## Interleukin-36 gamma (IL36G), Homo sapiens [Q9NZH8]

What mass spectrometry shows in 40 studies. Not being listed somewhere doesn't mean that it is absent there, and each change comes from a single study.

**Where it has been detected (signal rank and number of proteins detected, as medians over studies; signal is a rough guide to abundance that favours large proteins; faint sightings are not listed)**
stratum corneum  no. 150 of 3500 (1 study)
sweat  no. 110 of 920 (2 studies, 100 to 110)
skin epidermis  no. 64 of 240 (1 study)
gingival crevicular fluid (Homo sapiens with microbial community)  no. 380 of 2500 (1 study)
tumor interstitial fluid  no. 480 of 2200 (1 study)
arterial media  no. 380 of 670 (1 study)
inner limiting membrane  no. 410 of 670 (1 study)
gingival crevicular fluid  no. 480 of 880 (1 study)
sputum  no. 520 of 960 (1 study)
blood serum  no. 660 of 1300 (1 study)
epidermis  no. 590 of 1000 (1 study)
skin organoid epidermis  no. 1600 of 7100 (1 study)
bronchial epithelial cells (Homo sapiens with Severe acute respiratory syndrome coronavirus 2)  no. 1400 of 5400 (1 study)
saliva  no. 620 of 970 (4 studies, 500 to 710)
transplanted colon organoids  no. 1700 of 6700 (1 study)
tubulointerstitium  no. 790 of 1300 (1 study)
bronchial epithelial cells (Homo sapiens with Severe acute respiratory syndrome-related coronavirus)  no. 1600 of 5400 (1 study)
alveoli  no. 850 of 1400 (1 study)
skin  no. 1100 of 1700 (5 studies, 53 to 2600)
head and neck squamous cell carcinoma tumor  no. 2800 of 9200 (1 study)
naive B cells  no. 1300 of 1800 (1 study)
small airway  no. 1600 of 2600 (1 study)
bronchial epithelial cells  no. 2400 of 5500 (1 study)
epithelium overlying fibroblastic foci  no. 1700 of 2500 (1 study)
honeycomb cyst airway  no. 2200 of 3500 (1 study)
HGEK-16 gingival keratinocytes (Homo sapiens with Aggregatibacter actinomycetemcomitans)  no. 2300 of 3300 (1 study)
organotypic epidermis  no. 3500 of 6700 (1 study)
kidney tubules  no. 3400 of 5000 (1 study)
H441 cells  no. 5300 of 7600 (1 study)

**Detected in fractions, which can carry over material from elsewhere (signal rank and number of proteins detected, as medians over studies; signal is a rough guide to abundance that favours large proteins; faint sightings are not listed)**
MCF7 cells, extracellular vesicles  no. 770 of 2600 (1 study)
colorectal cancer organoids, culture medium  no. 1000 of 3700 (1 study)
A549 cells, late endosomes (Homo sapiens with Influenza A virus)  no. 1500 of 7200 (1 study)

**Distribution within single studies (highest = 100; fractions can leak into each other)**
SUM149PT cells 100, BT-20 cells 17, HCC1419 cells 9, MDA-MB-157 cells 8, down to MCF7 cells 7

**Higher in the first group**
primary normal human bronchial epithelial cells (NHBE) grown in culture | DZNep vs vehicle, mock-infected | 2.4-fold (n=6)
primary normal human bronchial epithelial cells (NHBE) grown in culture | DZNep vs vehicle, SARS-CoV infected | 1.7-fold (n=6)
primary normal human bronchial epithelial cells (NHBE) grown in culture | DZNep vs vehicle, SARS-CoV-2 infected | 1.5-fold (n=6)
primary normal human bronchial epithelial cells (NHBE) grown in culture | SARS-CoV infection vs mock, both vehicle-treated | 2-fold (n=6)
primary normal human bronchial epithelial cells (NHBE) grown in culture | SARS-CoV-2 infection vs mock, both vehicle-treated | 2.9-fold (n=6)
laser-microdissected inner epidermis (excluding stratum corneum) of human skin biopsies | lesional psoriasis skin vs healthy control skin | 4.5-fold (n=8)
human iPSC-derived macrophages (KOLF2 line) differentiated in culture | LPS (24 h) vs unstimulated | 4.3-fold (n=3)
skin tape strips from adults with moderate-to-severe atopic dermatitis, abrocitinib arm | abrocitinib 4 weeks vs before treatment, lesional skin | 2-fold (n=11)

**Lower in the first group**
full-thickness skin biopsies from leg wounds of healthy older adults | 2 days after wounding vs 1 day after wounding | 1.4-fold (n=14)

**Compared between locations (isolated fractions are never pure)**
Homo sapiens A549 cells | late vs early endosomes, infected without amphotericin B | 1.8-fold higher (n=3)
laser-capture microdissected formalin-fixed lung tissue from humans | fibroblastic foci vs IPF alveoli | 1.9-fold lower (n=12)
Homo sapiens | PC3 vs 22RV1 cells, both vehicle controls in full medium | quantified only in 22RV1 control (n=2)